# AKR1E2 – Aldo_ket_red domain-containing protein in Gallus gallus [E1C1I6]

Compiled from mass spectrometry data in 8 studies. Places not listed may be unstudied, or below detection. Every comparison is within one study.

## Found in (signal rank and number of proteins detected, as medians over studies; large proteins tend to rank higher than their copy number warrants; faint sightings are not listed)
• midbrain — no. 250 of 5800 (1 study)
• brain — no. 340 of 6300 (1 study)
• chondrogenic micromass culture — no. 560 of 5900 (1 study)
• breast muscle — no. 440 of 1300 (1 study)
• liver — no. 1100 of 5300 (1 study)
• bursa of Fabricius (Gallus gallus with Reticuloendotheliosis virus) — no. 1300 of 5600 (1 study)
• DT40 cells — no. 1600 of 4100 (1 study)

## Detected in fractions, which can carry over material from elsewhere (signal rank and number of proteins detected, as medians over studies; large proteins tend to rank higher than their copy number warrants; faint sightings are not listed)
• pectoralis major muscle, sarcoplasmic reticulum — no. 270 of 1700 (1 study)

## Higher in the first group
• day 15 vs day 1 of chondrogenic culture — chondrogenic micromass cultures from chicken embryonic limb bud chondroprogenitor cells — 1.6-fold (n=3)
• day 6 vs day 1 of chondrogenic culture — chondrogenic micromass cultures from chicken embryonic limb bud chondroprogenitor cells — 2.2-fold (n=3)